Gallus gallus RCJMB04_3h16 SR-related CTD associated factor 4

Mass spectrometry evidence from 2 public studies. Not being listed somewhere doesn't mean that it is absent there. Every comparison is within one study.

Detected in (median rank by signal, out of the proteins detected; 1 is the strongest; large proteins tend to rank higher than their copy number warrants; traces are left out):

- chondrogenic micromass culture; #3600 of 5900 (1 study)

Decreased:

- day 15 vs day 1 of chondrogenic culture, in chondrogenic micromass cultures from chicken embryonic limb bud chondroprogenitor cells: 4.7-fold (n=3)
- day 6 vs day 1 of chondrogenic culture, in chondrogenic micromass cultures from chicken embryonic limb bud chondroprogenitor cells: quantified only in Day 1 (n=3)

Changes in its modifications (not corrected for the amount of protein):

- S215 phosphorylation (Q5F447): 4 h incubation at 37.8 °C vs diapause, in chicken embryos (blastoderm): 1.4-fold higher (n=3)